Rps14 (Small ribosomal subunit protein uS11) in Mus musculus (entries 1 to 299 of 599)

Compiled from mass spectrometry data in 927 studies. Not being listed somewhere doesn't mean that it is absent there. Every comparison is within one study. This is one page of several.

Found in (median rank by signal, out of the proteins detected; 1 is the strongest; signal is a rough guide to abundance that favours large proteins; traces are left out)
* leukemia stem cells; rank 27 of 6100 (2 studies, 26 to 28)
* pancreatic cancer organoids; rank 28 of 5100 (1 study)
* cardiac outflow tract; rank 32 of 6200 (1 study)
* CGR8 cells; rank 33 of 6000 (1 study)
* MEF cells; rank 35 of 5100 (1 study)
* hepatoma cells; rank 47 of 8600 (1 study)
* small cell lung cancer cells; rank 47 of 5700 (1 study)
* peritoneal macrophages; rank 54 of 6800 (1 study)
* cancer-associated fibroblasts; rank 49 of 5500 (1 study)
* mast cells; rank 56 of 6600 (1 study)
* Paneth cells; rank 47 of 4600 (1 study)
* Paneth cells (Mus musculus with Salmonella enterica); rank 47 of 4600 (1 study)
* IMG microglial cells; rank 70 of 7700 (2 studies, 43 to 96)
* cultured microglia; rank 70 of 7000 (1 study)
* hematopoietic progenitor cells; rank 71 of 6600 (1 study)
* bone marrow inflammatory monocytes; rank 76 of 6700 (1 study)
* pluripotent stem cells; rank 79 of 7000 (1 study)
* inhibitory forebrain neurons; rank 59 of 3800 (1 study)
* natural killer cells; rank 66 of 4600 (2 studies, 22 to 110)
* CD8+ T cells; rank 83 of 6500 (15 studies, middle half 60 to 170)
* Neuro-2a cells; rank 76 of 5200 (4 studies, 41 to 120)
* γδT17 cells; rank 88 of 6100 (1 study)
* BV-2 cells; rank 88 of 6000 (5 studies, 29 to 170)
* C2C12 cells; rank 92 of 6100 (2 studies, 39 to 140)
* neuroblastoma tumor; rank 110 of 8200 (2 studies)
* tenocytes; rank 95 of 6200 (1 study)
* paw skin; rank 100 of 6900 (2 studies, 87 to 110)
* lung adenocarcinoma cells; rank 100 of 5500 (1 study)
* forebrain excitatory neurons; rank 94 of 4700 (1 study)
* dorsal root ganglion; rank 120 of 7900 (3 studies, 93 to 2000)
* Hoxb8 progenitor cells; rank 100 of 4800 (1 study)
* BMA3.1A7 cells; rank 110 of 5500 (1 study)
* Hepa 1-6 cells; rank 120 of 6100 (2 studies, 64 to 170)
* pancreas; rank 100 of 4800 (4 studies, 26 to 560)
* embryonic fibroblasts; rank 100 of 4800 (26 studies, middle half 53 to 220)
* RIL-175 cells; rank 66 of 1900 (1 study)
* muscle stem cells; rank 120 of 5900 (2 studies, 65 to 180)
* splenic red pulp macrophages; rank 130 of 6400 (1 study)
* embryonic stem cells; rank 110 of 4900 (26 studies, middle half 70 to 220)
* intestinal epithelial cells; rank 140 of 7300 (1 study)
* J774A.1 cells; rank 93 of 3200 (2 studies, 53 to 130)
* pancreatic epithelial cells; rank 120 of 5400 (1 study)
* cecal submucosal edema; rank 75 of 2100 (1 study)
* prostate; rank 93 of 3100 (2 studies)
* head; rank 140 of 5800 (1 study)
* activated CD4+ T cells; rank 120 of 4600 (2 studies, 99 to 140)
* activated B cells; rank 160 of 7800 (2 studies, 100 to 220)
* posterior presomitic mesoderm; rank 160 of 7400 (1 study)
* pancreatic cancer cells; rank 160 of 7100 (1 study)
* immortalized bone marrow-derived macrophages; rank 120 of 4400 (5 studies, 110 to 220)
* gonadal white adipocytes; rank 170 of 7600 (1 study)
* intestinal crypts; rank 120 of 3800 (2 studies)
* naive CD8+ T cells; rank 140 of 4700 (2 studies, 120 to 160)
* cytotoxic T cells; rank 160 of 6600 (5 studies, 120 to 180)
* blood myeloid cells; rank 160 of 6000 (1 study)
* blastocyst; rank 140 of 4200 (5 studies, 49 to 220)
* anterior presomitic mesoderm; rank 180 of 7500 (1 study)
* marginal zone B cells; rank 150 of 4900 (1 study)
* splenic marginal zone B cells; rank 150 of 4900 (1 study)
* preCFU-E bone marrow progenitors; rank 140 of 4400 (1 study)
* abscess interface (Mus musculus with Staphylococcus aureus); rank 100 of 2200 (1 study)
* somites; rank 190 of 7500 (1 study)
* Hoxb8-derived macrophages; rank 160 of 5100 (2 studies, 43 to 270)
* small intestine; rank 160 of 5200 (3 studies, 110 to 210)
* CLU177 cells; rank 140 of 4100 (1 study)
* pre-B cells; rank 120 of 3000 (2 studies, 110 to 140)
* MutuDC cells; rank 180 of 6400 (1 study)
* Pfa1 cells; rank 150 of 4100 (1 study)
* LSK hematopoietic stem and progenitor cells; rank 90 of 1500 (1 study)
* kidney tubules; rank 190 of 6100 (2 studies, 180 to 200)
* LM3 cells; rank 180 of 5800 (1 study)
* thymus; rank 220 of 7800 (3 studies, 150 to 380)
* CT26 cells; rank 120 of 2100 (1 study)
* RAW264.7 cells; rank 160 of 3800 (6 studies, 110 to 450)
* lung tumor-derived cells; rank 110 of 1800 (1 study)
* adipose tissue; rank 210 of 6500 (1 study)
* back skin; rank 160 of 3600 (1 study)
* NIH-3T3 cells; rank 170 of 4100 (10 studies, middle half 140 to 240)
* blood progenitor cells; rank 240 of 8300 (1 study)
* spinal cord macrophages; rank 240 of 8400 (1 study)
* kidney abscess (Mus musculus with Staphylococcus aureus); rank 120 of 2100 (1 study)
* J774A.1 cells (Mus musculus with Mycobacterium smegmatis); rank 57 of 430 (1 study)
* spleen; rank 220 of 6100 (13 studies, middle half 130 to 550)
* Pfa1 embryonic fibroblasts; rank 120 of 1900 (1 study)
* large intestine; rank 240 of 7300 (1 study)
* C2C12 myotubes; rank 170 of 3700 (4 studies, 15 to 260)
* preMegE bone marrow progenitors; rank 180 of 4200 (1 study)
* stomach; rank 250 of 7700 (3 studies, 200 to 260)
* granulosa cells; rank 160 of 3200 (1 study)
* peritoneal exudate cells; rank 200 of 4700 (1 study)
* retinal progenitor cells; rank 200 of 4700 (1 study)
* CD4+ T cells; rank 230 of 6100 (9 studies, middle half 46 to 540)
* lineage-negative bone marrow cells; rank 190 of 4000 (1 study)
* hippocampal neurons; rank 250 of 7300 (2 studies, 220 to 290)
* GT1-7 cells; rank 180 of 3700 (1 study)
* immortalized macrophages; rank 170 of 3400 (2 studies, 63 to 290)
* AML cells; rank 220 of 5600 (1 study)
* calvarial osteoblasts; rank 210 of 4800 (1 study)
* alveolar macrophages; rank 190 of 4000 (1 study)
* gastruloids; rank 220 of 5000 (1 study)
* colon crypt stem cells; rank 120 of 1600 (1 study)
* C2C12 myoblasts; rank 130 of 1700 (1 study)
* T-cell blasts; rank 200 of 4100 (1 study)
* bone marrow pro/pre-B cells; rank 200 of 4200 (1 study)
* fetal liver HSPCs; rank 200 of 3800 (1 study)
* pancreatic islets; rank 240 of 5500 (7 studies, 120 to 770)
* osteoclasts; rank 190 of 3400 (1 study)
* skin; rank 170 of 2600 (4 studies, 120 to 1000)
* bone marrow monocytes; rank 220 of 4100 (1 study)
* cortical neurons; rank 240 of 4900 (9 studies, middle half 190 to 740)
* AML12 cells; rank 220 of 4100 (3 studies, 100 to 300)
* bEnd.3 cells; rank 250 of 5300 (2 studies, 140 to 370)
* Th17 cells; rank 240 of 4600 (2 studies, 150 to 330)
* Ba/F3 cells; rank 250 of 4900 (3 studies, 120 to 280)
* pelvis; rank 280 of 6100 (1 study)
* forearm bone; rank 290 of 6400 (1 study)
* mammary tumor cells; rank 190 of 2800 (2 studies, 140 to 250)
* MPC3 cells; rank 190 of 2500 (1 study)
* colon secretory progenitor cells; rank 130 of 1100 (1 study)
* morula; rank 180 of 2400 (4 studies, 140 to 350)
* intestinal organoids; rank 260 of 4600 (3 studies, 140 to 270)
* 3T3-L1 adipocytes; rank 210 of 3000 (1 study)
* bone marrow-derived macrophages (Mus musculus with Mycobacterium avium); rank 180 of 2100 (1 study)
* oocytes and preimplantation embryos; rank 200 of 2600 (1 study)
* late 1-cell embryo; rank 280 of 5200 (2 studies, 270 to 300)
* primary neurons; rank 280 of 5000 (2 studies, 190 to 380)
* bone marrow; rank 210 of 2600 (5 studies, 100 to 350)
* proximal colon; rank 310 of 5900 (1 study)
* colon absorptive progenitor cells; rank 160 of 1600 (1 study)
* neural stem cells; rank 240 of 3600 (4 studies, 72 to 750)
* induced regulatory T cells; rank 250 of 3800 (1 study)
* spleen B cells; rank 320 of 5900 (2 studies, 270 to 360)
* primary myoblasts; rank 290 of 5000 (2 studies, 200 to 390)
* ovary; rank 350 of 6900 (2 studies, 100 to 590)
* kidney medullary cells; rank 270 of 4200 (1 study)
* distal colon; rank 330 of 6000 (1 study)
* thoracic aorta; rank 380 of 7900 (1 study)
* visceral adipose tissue; rank 340 of 6300 (2 studies, 290 to 400)
* glomeruli; rank 420 of 9700 (1 study)
* MII oocytes; rank 320 of 5200 (3 studies, 290 to 700)
* B cells; rank 340 of 6000 (3 studies, 320 to 1400)
* kidney glomerulus; rank 410 of 8800 (1 study)
* T cells; rank 310 of 5100 (4 studies, 110 to 900)
* small intestine epithelium; rank 290 of 4200 (2 studies, 230 to 350)
* gonadal adipose tissue; rank 360 of 6400 (1 study)
* embryonic cerebral cortex; rank 350 of 6200 (2 studies, 220 to 480)
* bone marrow-derived dendritic cells; rank 240 of 2900 (2 studies, 160 to 320)
* ileum (Mus musculus with Schistosoma mansoni); rank 150 of 1100 (1 study)
* glomerulus; rank 300 of 4200 (5 studies, 63 to 380)
* primary hepatocytes; rank 320 of 4900 (2 studies, 270 to 370)
* peritoneal mast cells; rank 320 of 4700 (1 study)
* calvaria; rank 320 of 4600 (1 study)
* muscle-tendon junction; rank 280 of 3400 (1 study)
* tail tendon; rank 230 of 2300 (1 study)
* liver-recruited macrophages; rank 320 of 4600 (1 study)
* pericytes; rank 340 of 5000 (1 study)
* femur; rank 290 of 3700 (2 studies, 260 to 320)
* colonic mucus; rank 190 of 1500 (1 study)
* neocortex; rank 350 of 5100 (1 study)
* bone marrow-derived macrophages; rank 300 of 3600 (13 studies, middle half 200 to 460)
* nucleus pulposus; rank 330 of 4300 (1 study)
* microglia; rank 380 of 5600 (10 studies, middle half 230 to 630)
* embryo; rank 380 of 5400 (2 studies, 160 to 590)
* macrophages; rank 380 of 5500 (2 studies, 160 to 600)
* activated T cells; rank 250 of 2300 (1 study)
* NCU10K cells; rank 320 of 3600 (1 study)
* colon enterocytes; rank 210 of 1500 (1 study)
* cortical cultures; rank 280 of 2700 (2 studies, 110 to 460)
* humerus; rank 87 of 240 (1 study)
* Y1 cells; rank 320 of 3400 (1 study)
* frontal cortex; rank 410 of 5400 (2 studies, 130 to 700)
* bone marrow-derived dendritic cells (Mus musculus with Murine coronavirus); rank 290 of 2600 (1 study)
* cecum; rank 370 of 4200 (1 study)
* spermatocytes; rank 490 of 7000 (1 study)
* naive CD4+ T cells; rank 340 of 3500 (4 studies, 250 to 710)
* glomerular endothelial cells; rank 370 of 4000 (1 study)
* bone marrow stromal cells; rank 170 of 800 (1 study)
* subcutaneous adipose tissue; rank 470 of 6200 (2 studies, 410 to 540)
* colon tuft cells; rank 180 of 830 (1 study)
* intestinal juice; rank 120 of 360 (1 study)
* colon; rank 360 of 3300 (12 studies, middle half 180 to 460)
* EpH4 cells; rank 260 of 1800 (1 study)
* muscle satellite cells; rank 330 of 2700 (1 study)
* ileum; rank 250 of 1600 (3 studies, 140 to 680)
* late 2-cell embryo; rank 460 of 5200 (2 studies, 410 to 500)
* germinal vesicle oocytes; rank 390 of 3800 (2 studies, 230 to 550)
* mesangial cells; rank 380 of 3500 (1 study)
* preosteoclasts; rank 480 of 5600 (1 study)
* monocytic MDSCs; rank 280 of 1900 (1 study)
* mini-oocytes; rank 510 of 6000 (1 study)
* lens; rank 370 of 3100 (2 studies, 210 to 520)
* neural progenitor cells; rank 320 of 2400 (3 studies, 85 to 360)
* liver; rank 450 of 4500 (95 studies, middle half 230 to 820)
* Th2 cells; rank 570 of 7200 (2 studies, 170 to 960)
* Renca cells; rank 210 of 920 (1 study)
* Hoxb8-derived neutrophils; rank 430 of 3900 (1 study)
* round spermatids; rank 540 of 6100 (2 studies, 400 to 680)
* olfactory bulb; rank 420 of 3600 (3 studies, 130 to 1500)
* bone marrow neutrophils; rank 450 of 4000 (3 studies, 400 to 900)
* jejunum; rank 520 of 5400 (3 studies, 170 to 800)
* testis; rank 510 of 5200 (9 studies, middle half 360 to 1100)
* intestine; rank 560 of 6000 (4 studies, 300 to 950)
* cardiac endothelial cells; rank 330 of 2100 (1 study)
* hematopoietic stem cells; rank 280 of 1500 (3 studies, 250 to 300)
* TtT/GF cells; rank 320 of 2000 (1 study)
* brainstem; rank 520 of 5000 (2 studies, 200 to 840)
* cerebellum; rank 500 of 4500 (10 studies, middle half 280 to 720)
* forepaw; rank 440 of 3500 (1 study)
* neural retina; rank 600 of 6200 (2 studies, 250 to 950)
* fibroblasts; rank 610 of 6400 (2 studies, 140 to 1100)
* hippocampal CA pyramidal cell layer; rank 470 of 3800 (1 study)
* dentate gyrus granule cell layer; rank 470 of 3700 (1 study)
* skeletal muscle fibers; rank 300 of 1500 (3 studies, 180 to 590)
* kidney (Mus musculus with Mouse kidney parvovirus); rank 350 of 2100 (1 study)
* astrocytes; rank 650 of 6800 (2 studies, 600 to 690)
* pulmonary artery smooth muscle cells; rank 370 of 2200 (1 study)
* splenic CD4+ T cells; rank 320 of 1700 (1 study)
* embryo head; rank 680 of 7400 (1 study)
* left ventricle; rank 550 of 4800 (5 studies, 320 to 1300)
* subcutaneous white adipose tissue; rank 620 of 6100 (3 studies, 390 to 760)
* oocytes; rank 430 of 2800 (6 studies, 230 to 700)
* periodontal ligament; rank 180 of 500 (1 study)
* lymph node fibroblastic reticular cells; rank 440 of 2800 (1 study)
* spermatogonia; rank 650 of 5900 (2 studies, 390 to 900)
* right ventricle; rank 590 of 4800 (4 studies, 330 to 3100)
* mIMCD-3 cells; rank 610 of 5100 (2 studies, 180 to 1000)
* cochlea; rank 330 of 1500 (1 study)
* MC3T3 cells; rank 190 of 480 (1 study)
* lung; rank 620 of 5000 (21 studies, middle half 300 to 1100)
* hepatocytes; rank 550 of 3900 (5 studies, 170 to 1700)
* lung tumor; rank 620 of 5000 (2 studies, 450 to 800)
* orthotopic ovarian tumor; rank 270 of 930 (1 study)
* submandibular gland; rank 560 of 3900 (1 study)
* skeletal muscle; rank 510 of 3200 (17 studies, middle half 400 to 640)
* cortical cultures (Mus musculus with Human alphaherpesvirus 1); rank 590 of 4100 (1 study)
* aortic root; rank 460 of 2400 (1 study)
* Purkinje cells; rank 480 of 2600 (1 study)
* brain endothelial cells; rank 560 of 3700 (6 studies, 280 to 710)
* reprogrammed hepatocytes; rank 580 of 3800 (1 study)
* MIN6 cells; rank 710 of 5600 (2 studies, 410 to 1000)
* saliva; rank 500 of 2700 (1 study)
* circle of Willis; rank 610 of 4000 (1 study)
* podocytes; rank 710 of 5500 (2 studies, 340 to 1100)
* retina; rank 530 of 3100 (15 studies, middle half 420 to 750)
* sciatic nerve; rank 710 of 5500 (6 studies, 320 to 1400)
* soleus muscle; rank 640 of 4200 (7 studies, 270 to 1300)
* brown adipose tissue; rank 540 of 3000 (10 studies, middle half 380 to 900)
* iKras PDAC cells; rank 710 of 5100 (1 study)
* hepatocellular carcinoma tumor; rank 330 of 1100 (1 study)
* activated splenocytes; rank 730 of 5000 (1 study)
* renal proximal tubule cells; rank 470 of 2000 (1 study)
* suprachiasmatic nucleus; rank 410 of 1500 (1 study)
* kidney; rank 760 of 5100 (25 studies, middle half 480 to 1100)
* hippocampal graft (Homo sapiens with Mus musculus); rank 930 of 7600 (1 study)
* colon (Mus musculus with Citrobacter rodentium); rank 740 of 4700 (1 study)
* lung endothelial cells; rank 320 of 900 (1 study)
* dentate gyrus; rank 670 of 3800 (2 studies, 350 to 1000)
* cortico-hippocampal neurons; rank 680 of 3800 (1 study)
* 8-cell embryo; rank 480 of 1900 (4 studies, 220 to 650)
* trachea; rank 400 of 1300 (1 study)
* superior mesenteric artery; rank 560 of 2400 (1 study)
* cortical thymic epithelial cells; rank 620 of 2900 (1 study)
* RAW264.7 cells (Mus musculus with Streptococcus suis); rank 610 of 2800 (1 study)
* epididymal white adipose tissue; rank 790 of 4600 (4 studies, 470 to 1600)
* extensor digitorum longus muscle; rank 690 of 3400 (2 studies, 630 to 740)
* PMJ2-R cells; rank 230 of 370 (1 study)
* cortical neurons (Mus musculus with West Nile virus); rank 830 of 4800 (1 study)
* alveolar type 2 cells; rank 730 of 3700 (1 study)
* cortical GFP-negative cells; rank 750 of 3900 (2 studies, 540 to 960)
* heart left ventricle; rank 720 of 3500 (6 studies, 550 to 1200)
* cornea; rank 360 of 880 (1 study)
* spinal cord; rank 710 of 3400 (4 studies, 200 to 790)
* striatum; rank 840 of 4700 (11 studies, middle half 710 to 1300)
* full-grown oocytes; rank 700 of 3200 (2 studies, 690 to 710)
* spinal cord stem cell cultures; rank 880 of 4900 (1 study)
* sublingual gland; rank 790 of 3900 (1 study)
* intestinal crypt (Paneth cell-enriched); rank 400 of 1000 (1 study)
* gastrocnemius muscle; rank 720 of 3100 (6 studies, 480 to 890)
* dorsal root ganglion macrophages; rank 560 of 1900 (1 study)
* heart; rank 780 of 3500 (34 studies, middle half 540 to 1100)
* kidney cortex; rank 540 of 1700 (2 studies, 110 to 970)
* aorta; rank 790 of 3600 (5 studies, 320 to 840)
* 4-cell embryo; rank 600 of 2000 (3 studies, 400 to 710)
* metaphase II oocytes; rank 540 of 1600 (1 study)
* motor cortex; rank 610 of 2100 (1 study)
* midbrain; rank 960 of 5100 (1 study)
* gastric epithelial cells; rank 890 of 4400 (1 study)
* skin fibroblasts; rank 990 of 5400 (1 study)
* cerebral cortex; rank 910 of 4400 (16 studies, middle half 530 to 1900)
* tear fluid; rank 490 of 1300 (2 studies, 490 to 500)
* right atrium; rank 1000 of 5500 (2 studies, 850 to 1200)
* aortic arch; rank 620 of 1900 (2 studies, 240 to 1000)
* triceps brachii muscle; rank 630 of 2000 (1 study)
* spinal cord neural stem cells; rank 1000 of 5400 (1 study)
* hippocampus; rank 900 of 4100 (41 studies, middle half 650 to 1300)
* B16-F10 cells; rank 1200 of 7400 (1 study)
* cornea (Mus musculus with Homo sapiens); rank 410 of 830 (1 study)
* blood plasma; rank 710 of 2400 (1 study)
* 1-cell embryo; rank 650 of 2000 (2 studies)